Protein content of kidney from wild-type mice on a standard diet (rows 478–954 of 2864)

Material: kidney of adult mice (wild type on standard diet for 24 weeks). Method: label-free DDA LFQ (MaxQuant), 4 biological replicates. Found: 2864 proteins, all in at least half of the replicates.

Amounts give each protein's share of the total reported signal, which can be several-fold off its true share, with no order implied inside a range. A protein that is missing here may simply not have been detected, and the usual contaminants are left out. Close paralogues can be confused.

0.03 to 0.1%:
symbol,name
Acad11,Acyl-CoA dehydrogenase family member 11
Acad8,"Isobutyryl-CoA dehydrogenase, mitochondrial"
Acat2,"Acetyl-CoA acetyltransferase, cytosolic"
Acsm1,"Acyl-coenzyme A synthetase ACSM1, mitochondrial"
Acss1,"Acetyl-coenzyme A synthetase 2-like, mitochondrial"
Actl6a,Actin-like protein 6A
Actr1b,Beta-centractin
Actr3,Actin-related protein 3
Adk,Adenosine kinase
Agk,"Acylglycerol kinase, mitochondrial"
Ahsg,Alpha-2-HS-glycoprotein
Ak4,"Adenylate kinase 4, mitochondrial"
Akr1b1,Aldo-keto reductase family 1 member B1
Akr1b10,aldose reductase
Akr1c13,Aldo-keto reductase family 1 member C13
Akr1c14,3-alpha-hydroxysteroid dehydrogenase type 1
Alad,Delta-aminolevulinic acid dehydratase
Ap3b1,AP-3 complex subunit beta-1
Atp2a2,Sarcoplasmic/endoplasmic reticulum calcium ATPase 2
Atp6v0a4,V-type proton ATPase 116 kDa subunit a 4
Atp6v1b1,"V-type proton ATPase subunit B, kidney isoform"
Atp6v1h,V-type proton ATPase subunit H
Baiap2,BAR/IMD domain-containing adapter protein 2
Cap1,Adenylyl cyclase-associated protein 1
Cct7,T-complex protein 1 subunit eta
Cd81,CD81 antigen
Ckmt1,"Creatine kinase U-type, mitochondrial"
Clic4,Chloride intracellular channel protein 4
Clybl,"Citramalyl-CoA lyase, mitochondrial"
Cnn3,Calponin-3
Coasy,Bifunctional coenzyme A synthase
Col6a3,Collagen alpha-3(VI) chain
Crip1,Cysteine-rich protein 1
Cryab,Alpha-crystallin B chain
Csrp1,Cysteine and glycine-rich protein 1
Ctnna1,Catenin alpha-1
Ctsb,Cathepsin B
Ctsd,Cathepsin D
Cyb5r3,NADH-cytochrome b5 reductase 3
Dhtkd1,2-oxoadipate dehydrogenase complex component E1
Dmgdh,"Dimethylglycine dehydrogenase, mitochondrial"
Dynll2,"Dynein light chain 2, cytoplasmic"
Ebp,"3-beta-hydroxysteroid-Delta(8),Delta(7)-isomerase"
Ech1,"Delta(3,5)-Delta(2,4)-dienoyl-CoA isomerase, mitochondrial"
Echdc2,"Enoyl-CoA hydratase domain-containing protein 2, mitochondrial"
Eef1b,Elongation factor 1-beta
Eef1d,Elongation factor 1-delta
Eef1g,Elongation factor 1-gamma
Eif1/Eif1b,Eukaryotic translation initiation factor 1
Eif4a1,Eukaryotic initiation factor 4A-I
Erlin2,Erlin-2
Fabp4,"Fatty acid-binding protein, adipocyte"
Fahd1,"Oxaloacetate tautomerase FAHD1, mitochondrial"
Fgb,Fibrinogen beta chain
Fggy,FGGY carbohydrate kinase domain-containing protein
Fkbp1a,Peptidyl-prolyl cis-trans isomerase FKBP1A
Fkbp4,Peptidyl-prolyl cis-trans isomerase FKBP4
Gas2,Growth arrest-specific protein 2
Gcdh,"Glutaryl-CoA dehydrogenase, mitochondrial"
Glg1,Golgi apparatus protein 1
Glul,Glutamine synthetase
Glyctk,Glycerate kinase
Gng12,Guanine nucleotide-binding protein G(I)/G(S)/G(O) subunit gamma-12
Gsr,"Glutathione reductase, mitochondrial"
Gstk1,Glutathione S-transferase kappa 1
Gstt2,Glutathione S-transferase theta-2
H2ax,Histone H2AX
Hagh,"Hydroxyacylglutathione hydrolase, mitochondrial"
Hibch,"3-hydroxyisobutyryl-CoA hydrolase, mitochondrial"
Hsp90aa1,Heat shock protein HSP 90-alpha
Hykk,Hydroxylysine kinase
Iah1,Isoamyl acetate-hydrolyzing esterase 1 homolog
Igf2r,Cation-independent mannose-6-phosphate receptor
Ighg2b,Immunoglobulin heavy constant gamma 2B
Igsf10,Immunoglobulin superfamily member 10
Iyd,Iodotyrosine deiodinase 1
Krt8,"Keratin, type II cytoskeletal 8"
Lpp,Lipoma-preferred partner homolog
Lrpap1,Alpha-2-macroglobulin receptor-associated protein
Mrpl12,Large ribosomal subunit protein bL12m
Myl12a,"Myosin, light chain 12A, regulatory, non-sarcomeric"
Napsa,Napsin-A
Naxe,NAD(P)H-hydrate epimerase
Ndufa2,NADH dehydrogenase [ubiquinone] 1 alpha subcomplex subunit 2
Ndufb8,"NADH dehydrogenase [ubiquinone] 1 beta subcomplex subunit 8, mitochondrial"
Ndufs4,"NADH dehydrogenase [ubiquinone] iron-sulfur protein 4, mitochondrial"
Ndufs7,"NADH dehydrogenase [ubiquinone] iron-sulfur protein 7, mitochondrial"
Ndufs8,"NADH dehydrogenase [ubiquinone] iron-sulfur protein 8, mitochondrial"
Nfu1,"NFU1 iron-sulfur cluster scaffold homolog, mitochondrial"
Nipsnap1,Protein NipSnap homolog 1
Paics,Bifunctional phosphoribosylaminoimidazole carboxylase/phosphoribosylaminoimidazole succinocarboxamide synthetase
Pbld1,Phenazine biosynthesis-like domain-containing protein 1
Pdzk1ip1,PDZK1-interacting protein 1
Pgd,"6-phosphogluconate dehydrogenase, decarboxylating"
Pgm1,Phosphoglucomutase-1
Pnp,Purine nucleoside phosphorylase
Por,NADPH--cytochrome P450 reductase
Ppa2,"Inorganic pyrophosphatase 2, mitochondrial"
Ppib,Peptidyl-prolyl cis-trans isomerase B
Ppp2r1a,Serine/threonine-protein phosphatase 2A 65 kDa regulatory subunit A alpha isoform
Rab10,Ras-related protein Rab-10
Rab5c,Ras-related protein Rab-5C
Rab7a,Ras-related protein Rab-7a
Rac1/Rac3,Ras-related C3 botulinum toxin substrate 1
Rack1,Small ribosomal subunit protein RACK1
Ranbp2,E3 SUMO-protein ligase RanBP2
Rdh10,Retinol dehydrogenase 10
Rpl11,Large ribosomal subunit protein uL5
Rpl12,Large ribosomal subunit protein uL11
Rplp0,Large ribosomal subunit protein uL10
Rpn1,Dolichyl-diphosphooligosaccharide--protein glycosyltransferase subunit 1
Rpn2,Dolichyl-diphosphooligosaccharide--protein glycosyltransferase subunit 2
Rps10,Small ribosomal subunit protein eS10
Rps20,Small ribosomal subunit protein uS10
Rps3,Small ribosomal subunit protein uS3
Rps3a,Small ribosomal subunit protein eS1
Rps4x,Small ribosomal subunit protein eS4
Sec13,Protein SEC13 homolog
Serpina1b,Alpha-1-antitrypsin 1-2
Serpina1e,Alpha-1-antitrypsin 1-5
Slc22a12,Solute carrier family 22 member 12
Slc22a6,Solute carrier family 22 member 6
Slc25a12,"Electrogenic aspartate/glutamate antiporter SLC25A12, mitochondrial"
Slc3a1,Amino acid transporter heavy chain SLC3A1
Slc47a1,Multidrug and toxin extrusion protein 1
Slc6a20b/Slc6a20a,Sodium- and chloride-dependent transporter XTRP3B
Sptbn1,"Spectrin beta chain, non-erythrocytic 1"
Suox,"Sulfite oxidase, mitochondrial"
Susd2,Sushi domain-containing protein 2
Taldo1,Transaldolase
Tfam,"Transcription factor A, mitochondrial"
Tln1,Talin-1
Tpk1,Thiamine pyrophosphokinase 1
Tpm3-rs7,"Tropomyosin 3, related sequence 7"
Tpm4,Tropomyosin alpha-4 chain
Trap1,"Heat shock protein 75 kDa, mitochondrial"
Tubb5,Tubulin beta-5 chain
Txndc17,Thioredoxin domain-containing protein 17
Ugp2,UTP--glucose-1-phosphate uridylyltransferase
Vim,Vimentin
Vwa8,von Willebrand factor A domain-containing protein 8
Wdr1,WD repeat-containing protein 1
Ybx1/Ybx3,Y-box-binding protein 1
Ywhaq,14-3-3 protein theta

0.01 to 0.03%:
symbol,name
Acaa1a,"3-ketoacyl-CoA thiolase A, peroxisomal"
Acad9,"Complex I assembly factor ACAD9, mitochondrial"
Acat3,Acetyl-Coenzyme A acetyltransferase 3
Acly,ATP-citrate synthase
Acot1,Acyl-coenzyme A thioesterase 1
Acp1,Low molecular weight phosphotyrosine protein phosphatase
Acss2,"Acetyl-coenzyme A synthetase, cytoplasmic"
Actn1,F-actin cross-linking protein
Actr1a,Alpha-centractin
Actr2,Actin-related protein 2
Agxt2,"Alanine--glyoxylate aminotransferase 2, mitochondrial"
Ahcyl2,Putative adenosylhomocysteinase 3
Ahnak,AHNAK nucleoprotein
Aimp2,Aminoacyl tRNA synthase complex-interacting multifunctional protein 2
Aldh5a1,"Succinate-semialdehyde dehydrogenase, mitochondrial"
Alpl,"Alkaline phosphatase, tissue-nonspecific isozyme"
Ank3,Ankyrin-3
Anp32a,Acidic leucine-rich nuclear phosphoprotein 32 family member A
Anxa1,Annexin A1
Anxa4,Annexin A4
Ap2a2,AP-2 complex subunit alpha-2
Ap2b1,AP-2 complex subunit beta
Apeh,Acylamino-acid-releasing enzyme
Apoa2,Apolipoprotein A-II
Apoa4,Apolipoprotein A-IV
Apoh,Beta-2-glycoprotein 1
Apoo,MICOS complex subunit Mic26
Apool,MICOS complex subunit Mic27
Arhgap1,Rho GTPase-activating protein 1
Arl6ip1,ADP-ribosylation factor-like protein 6-interacting protein 1
Arpc1b,Actin-related protein 2/3 complex subunit 1B
Arpc2,Actin-related protein 2/3 complex subunit 2
Arpc3,Actin-related protein 2/3 complex subunit 3
Aspa,Aspartoacylase
Aspdh,Aspartate dehydrogenase domain-containing protein
Atp11a,Phospholipid-transporting ATPase IH
Atp5me,"ATP synthase F(0) complex subunit e, mitochondrial"
Atp6v0d1,V-type proton ATPase subunit d 1
Atp6v1c1,V-type proton ATPase subunit C 1
Atp6v1d,V-type proton ATPase subunit D
Auh,"Methylglutaconyl-CoA hydratase, mitochondrial"
Bckdha,"2-oxoisovalerate dehydrogenase subunit alpha, mitochondrial"
Blmh,Bleomycin hydrolase
Blvrb,Flavin reductase (NADPH)
Bsg,Basigin
Bsnd,Barttin
C1qbp,"Complement component 1 Q subcomponent-binding protein, mitochondrial"
C3,Complement C3
Ca1,Carbonic anhydrase 1
Cacybp,Calcyclin-binding protein
Cand1,Cullin-associated NEDD8-dissociated protein 1
Canx,Calnexin
Capza2,F-actin-capping protein subunit alpha-2
Capzb,F-actin-capping protein subunit beta
Cask,Peripheral plasma membrane protein CASK
Cct2,T-complex protein 1 subunit beta
Cct3,T-complex protein 1 subunit gamma
Cct6a,T-complex protein 1 subunit zeta
Cisd3,"CDGSH iron-sulfur domain-containing protein 3, mitochondrial"
Ckb,Creatine kinase B-type
Clic5,Chloride intracellular channel protein 5
Cltrn,Collectrin
Cmpk1,UMP-CMP kinase
Col18a1,Collagen alpha-1(XVIII) chain
Col4a1,Collagen alpha-1(IV) chain
Commd9,COMM domain-containing protein 9
Copz1,Coatomer subunit zeta-1
Coq9,"Ubiquinone biosynthesis protein COQ9, mitochondrial"
Cpox,"Oxygen-dependent coproporphyrinogen-III oxidase, mitochondrial"
Cpq,Carboxypeptidase Q
Crocc,Rootletin
Csrp2,Cysteine and glycine-rich protein 2
Ctnnb1,Catenin beta-1
Ctnnd1,Catenin delta-1
Ctsa,Lysosomal protective protein
Ctsh,Pro-cathepsin H
Ctsz,Cathepsin Z
Cubn,Cubilin
Cyp2j5,Cytochrome P450 2J5
Cyp4a12a/Cyp4a12b,Cytochrome P450 4A12A
Dad1,Dolichyl-diphosphooligosaccharide--protein glycosyltransferase subunit DAD1
Dcxr,L-xylulose reductase
Ddost,Dolichyl-diphosphooligosaccharide--protein glycosyltransferase 48 kDa subunit
Ddx3x/D1Pas1,ATP-dependent RNA helicase DDX3X
Decr2,"Peroxisomal 2,4-dienoyl-CoA reductase [(3E)-enoyl-CoA-producing]"
Dglucy,"D-glutamate cyclase, mitochondrial"
Dnaja2,DnaJ homolog subfamily A member 2
Dpysl2,Dihydropyrimidinase-related protein 2
Drg2,Developmentally-regulated GTP-binding protein 2
Dync1h1,Cytoplasmic dynein 1 heavy chain 1
Dync1li1,Cytoplasmic dynein 1 light intermediate chain 1
Echdc3,"Enoyl-CoA hydratase domain-containing protein 3, mitochondrial"
Eci2,Enoyl-CoA delta isomerase 2
Ecpas,Proteasome adapter and scaffold protein ECM29
Eefsec,Selenocysteine-specific elongation factor
Ehd1,EH domain-containing protein 1
Ehd4,EH domain-containing protein 4
Eif2s3x,"Eukaryotic translation initiation factor 2 subunit 3, X-linked"
Eif3b,Eukaryotic translation initiation factor 3 subunit B
Eif3h,Eukaryotic translation initiation factor 3 subunit H
Eif4a2,Eukaryotic initiation factor 4A-II
Emc1,ER membrane protein complex subunit 1
Eml2,Echinoderm microtubule-associated protein-like 2
Enpep,Glutamyl aminopeptidase
Epb41l3,Erythrocyte membrane protein band 4.1 like 3
Erh,Enhancer of rudimentary homolog
Farsa,Phenylalanine--tRNA ligase alpha subunit
Fermt2,Fermitin family homolog 2
Fga,Fibrinogen alpha chain
Fgg,Fibrinogen gamma chain
Fhl1,Four and a half LIM domains protein 1
Fkbp2,Peptidyl-prolyl cis-trans isomerase FKBP2
Flna,Filamin-A
Flnb,Filamin-B
Fmo2,Dimethylaniline monooxygenase [N-oxide-forming] 2
Fn1,Fibronectin
Folr1,Folate receptor alpha
Fxyd2,FXYD domain-containing ion transport regulator
Galm,Galactose mutarotase
Ganab,Neutral alpha-glucosidase AB
Gc,Vitamin D-binding protein
Gclm,Glutamate--cysteine ligase regulatory subunit
Gdi1,Rab GDP dissociation inhibitor alpha
Gipc2,PDZ domain-containing protein GIPC2
Glo1,Lactoylglutathione lyase
Glod4,Glyoxalase domain-containing protein 4
Gm2a,Ganglioside GM2 activator
Gnai1,Guanine nucleotide-binding protein G(i) subunit alpha-1
Gnai2,Guanine nucleotide-binding protein G(i) subunit alpha-2
Gnai3,Guanine nucleotide-binding protein G(i) subunit alpha-3
Golgb1,Golgin B1
Gpd2,"Glycerol-3-phosphate dehydrogenase, mitochondrial"
Grpel1,"GrpE protein homolog 1, mitochondrial"
Gsn,Gelsolin
Gsta4,Glutathione S-transferase A4
Gstm2,Glutathione S-transferase Mu 2
Gstt3,Glutathione S-transferase theta-3
H2az2/H2az1,Histone H2A.V
Hdlbp,Vigilin
Hist1h2ap/Hist1h2ao/Hist1h2an/…,Histone H2A type 1-P
Hmbs,Porphobilinogen deaminase
Hnrnpa1,Heterogeneous nuclear ribonucleoprotein A1
Hnrnpc,Heterogeneous nuclear ribonucleoproteins C1/C2
Hnrnpd,Heterogeneous nuclear ribonucleoprotein D0
Hnrnph1,Heterogeneous nuclear ribonucleoprotein H
Hnrnph2,Heterogeneous nuclear ribonucleoprotein H2
Hnrnpl,Heterogeneous nuclear ribonucleoprotein L
Hpx,Hemopexin
Hsd17b11,Estradiol 17-beta-dehydrogenase 11
Hsph1,Heat shock protein 105 kDa
Iars1,"Isoleucine--tRNA ligase, cytoplasmic"
Iars2,"Isoleucine--tRNA ligase, mitochondrial"
Igha,Immunoglobulin heavy constant alpha
Igkc,Immunoglobulin kappa constant
Iqgap1,Ras GTPase-activating-like protein IQGAP1
Itga6,Integrin alpha-6
Itgb1,Integrin beta-1
Khsrp,Far upstream element-binding protein 2
Kmo,Kynurenine 3-monooxygenase
Kng1,Kininogen-1
Kpnb1,Importin subunit beta-1
Kyat3,Kynurenine--oxoglutarate transaminase 3
Lactb,"Serine beta-lactamase-like protein LACTB, mitochondrial"
Lama1,Laminin subunit alpha-1
Lama5,Laminin subunit alpha-5
Lasp1,LIM and SH3 domain protein 1
Lgmn,Legumain
Lin7c,Protein lin-7 homolog C
Lmna,Prelamin-A/C
Lnpep,Leucyl-cystinyl aminopeptidase
Lonp1,"Lon protease homolog, mitochondrial"
Lrpprc,"Leucine-rich PPR motif-containing protein, mitochondrial"
Lyplal1,Lysophospholipase-like protein 1
Mapt,Microtubule-associated protein tau
Mat2a,S-adenosylmethionine synthase isoform type-2
Mcee,"Methylmalonyl-CoA epimerase, mitochondrial"
Mecr,"Enoyl-[acyl-carrier-protein] reductase, mitochondrial"
Mgst3,"Glutathione S-transferase 3, mitochondrial"
Micos13,MICOS complex subunit MIC13
Mmut,"Methylmalonyl-CoA mutase, mitochondrial"
Mpc1,Mitochondrial pyruvate carrier 1
Mpp1,55 kDa erythrocyte membrane protein
Mpst,3-mercaptopyruvate sulfurtransferase
Mtco1,Cytochrome c oxidase subunit 1
Mtnd1,NADH-ubiquinone oxidoreductase chain 1
Mtnd4,NADH-ubiquinone oxidoreductase chain 4
Mtx1,Metaxin-1
Mtx2,Metaxin-2
Myh14,Myosin-14
Mylk,"Myosin light chain kinase, smooth muscle"
Myo6,Unconventional myosin-VI
Naa15,"N-alpha-acetyltransferase 15, NatA auxiliary subunit"
Naca,Nascent polypeptide-associated complex subunit alpha
Nampt,Nicotinamide phosphoribosyltransferase
Nat8,N-acetyltransferase 8
Nat8f3/Nat8f7,N-acetyltransferase family 8 member 3
Nccrp1,F-box only protein 50
Nceh1,Neutral cholesterol ester hydrolase 1
Ncl,Nucleolin
Ndufa11,NADH dehydrogenase [ubiquinone] 1 alpha subcomplex subunit 11
Ndufb3,NADH dehydrogenase [ubiquinone] 1 beta subcomplex subunit 3
Ndufb5,"NADH dehydrogenase [ubiquinone] 1 beta subcomplex subunit 5, mitochondrial"
Ndufb6,NADH dehydrogenase [ubiquinone] 1 beta subcomplex subunit 6
Ndufb7,NADH dehydrogenase [ubiquinone] 1 beta subcomplex subunit 7
Nid1,Nidogen-1
Nipsnap2,Protein NipSnap homolog 2
Npc2,NPC intracellular cholesterol transporter 2
Npm1,Nucleophosmin
Nqo1,NAD(P)H dehydrogenase [quinone] 1
Oat,"Ornithine aminotransferase, mitochondrial"
Opa1,"Dynamin-like GTPase OPA1, mitochondrial"
Oplah,5-oxoprolinase
Osbpl8,Oxysterol-binding protein-related protein 8
Pa2g4,Proliferation-associated protein 2G4
Pabpc1,Polyadenylate-binding protein 1
Pacsin2,Protein kinase C and casein kinase substrate in neurons protein 2
Papss2,Bifunctional 3'-phosphoadenosine 5'-phosphosulfate synthase 2
Pcbp2,Poly(rC)-binding protein 2
Pdcd6ip,Programmed cell death 6-interacting protein
Pdia6,Protein disulfide-isomerase A6
Pdxk,Pyridoxal kinase
Pgls,6-phosphogluconolactonase
Pi4ka,Phosphatidylinositol 4-kinase alpha
Picalm,Phosphatidylinositol-binding clathrin assembly protein
Plpbp,Pyridoxal phosphate homeostasis protein
Pls1,Plastin-1
Pls3,Plastin-3
Polr2b,DNA-directed RNA polymerase II subunit RPB2
Ppp1ca,Serine/threonine-protein phosphatase PP1-alpha catalytic subunit
Ppp1r12a,Protein phosphatase 1 regulatory subunit 12A
Ppp2ca,Serine/threonine-protein phosphatase 2A catalytic subunit alpha isoform
Prodh,"Proline dehydrogenase 1, mitochondrial"
Prpf19,Pre-mRNA-processing factor 19
Prps2,Ribose-phosphate pyrophosphokinase 2
Prxl2a,Peroxiredoxin-like 2A
Psma1,Proteasome subunit alpha type-1
Psma2,Proteasome subunit alpha type-2
Psma3,Proteasome subunit alpha type-3
Psma5,Proteasome subunit alpha type-5
Psma6,Proteasome subunit alpha type-6
Psma7,Proteasome subunit alpha type-7
Psmb2,Proteasome subunit beta type-2
Psmb6,Proteasome subunit beta type-6
Ptbp1,Polypyrimidine tract-binding protein 1
Ptpa,Serine/threonine-protein phosphatase 2A activator
Pxmp4,Peroxisomal membrane protein 4
Pxn,Paxillin
Pycr3,Pyrroline-5-carboxylate reductase 3
Pygl,"Glycogen phosphorylase, liver form"
Qprt,Nicotinate-nucleotide pyrophosphorylase [carboxylating]
Rab1b,Ras-related protein Rab-1B
Rap1b,Ras-related protein Rap-1b
Rbbp9,Serine hydrolase RBBP9
Rdh16f2,Cis-retinol/3alpha hydroxysterol short-chain dehydrogenase-like protein
Rdx,Radixin
Ren1/Ren2,Renin-1
Renbp,N-acylglucosamine 2-epimerase
Rer1,Protein RER1
Rnh1,Ribonuclease inhibitor
Rpl10/Rpl10l,Large ribosomal subunit protein uL16
Rpl22,Large ribosomal subunit protein eL22
Rpl23,Large ribosomal subunit protein uL14
Rpl23a,Large ribosomal subunit protein uL23
Rpl27a,Large ribosomal subunit protein uL15
Rpl31,Large ribosomal subunit protein eL31
Rpl38,Large ribosomal subunit protein eL38
Rps14,Small ribosomal subunit protein uS11
Rps15a,Small ribosomal subunit protein uS8
Rps17,Small ribosomal subunit protein eS17
Rps19,Small ribosomal subunit protein eS19
Rps21,Small ribosomal subunit protein eS21
Rps25,Small ribosomal subunit protein eS25
Rps27l,Small ribosomal subunit protein eS27-like
Sacm1l,Phosphatidylinositol-3-phosphatase SAC1
Samm50,Sorting and assembly machinery component 50 homolog
Sar1a,Small COPII coat GTPase SAR1A
Sars1,"Serine--tRNA ligase, cytoplasmic"
Scin,Scinderin
Scrn2,Secernin-2
Sdhd,"Succinate dehydrogenase [ubiquinone] cytochrome b small subunit, mitochondrial"
Sdr39u1,Epimerase family protein SDR39U1
Serpinb6,Serpin B6
Sf3b1,Splicing factor 3B subunit 1
Slc12a3,Solute carrier family 12 member 3
Slc22a2,Solute carrier family 22 member 2
Slc25a15,Mitochondrial ornithine transporter 1
Slc25a42,Mitochondrial coenzyme A transporter SLC25A42
Slc34a1,Sodium-dependent phosphate transport protein 2A
Slc3a2,Amino acid transporter heavy chain SLC3A2
Slc5a10,Sodium/mannose cotransporter SLC5A10
Slc5a8,Sodium-coupled monocarboxylate transporter 1
Slc67a1,Solute carrier family 22 member 18
Slc6a19,Sodium-dependent neutral amino acid transporter B(0)AT1
Sqor,"Sulfide:quinone oxidoreductase, mitochondrial"
Sri,Sorcin
Srsf2,Serine/arginine-rich splicing factor 2
Srsf3,Serine/arginine-rich splicing factor 3
St13,Hsc70-interacting protein
Stard10,START domain-containing protein 10
Stip1,Stress-induced-phosphoprotein 1
Sult1c2,Sulfotransferase 1C2
Surf4,Surfeit locus protein 4
Tagln,Transgelin
Tardbp,TAR DNA-binding protein 43
Thnsl2,Threonine synthase-like 2
Timm13,Mitochondrial import inner membrane translocase subunit Tim13
Timm8a1,Mitochondrial import inner membrane translocase subunit Tim8 A
Timm9,Mitochondrial import inner membrane translocase subunit Tim9
Tmod3,Tropomodulin-3
Tmsb10,Thymosin beta-10
Tns1,Tensin-1
Tpm1,"Tropomyosin 1, alpha"
Tpmt,Thiopurine S-methyltransferase
Tpt1,Translationally-controlled tumor protein
Trnt1,"CCA tRNA nucleotidyltransferase 1, mitochondrial"
Tst,Thiosulfate sulfurtransferase
Ttr,Transthyretin
Tubb2a,Tubulin beta-2A chain
Tubb2b,Tubulin beta-2B chain
Twf1,Twinfilin-1
U2af1,Splicing factor U2AF 35 kDa subunit
Uap1l1,UDP-N-acetylhexosamine pyrophosphorylase-like protein 1
Uba1,Ubiquitin-like modifier-activating enzyme 1
Ube2l3,Ubiquitin-conjugating enzyme E2 L3
Ugt3a1,UDP-glucuronosyltransferase 3A1
Umod,Uromodulin
Uroc1,Urocanate hydratase
Usp5,Ubiquitin carboxyl-terminal hydrolase 5
Vac14,Protein VAC14 homolog
Vps29,Vacuolar protein sorting-associated protein 29
Vps35,Vacuolar protein sorting-associated protein 35
Yes1,Tyrosine-protein kinase Yes
Ywhab,14-3-3 protein beta/alpha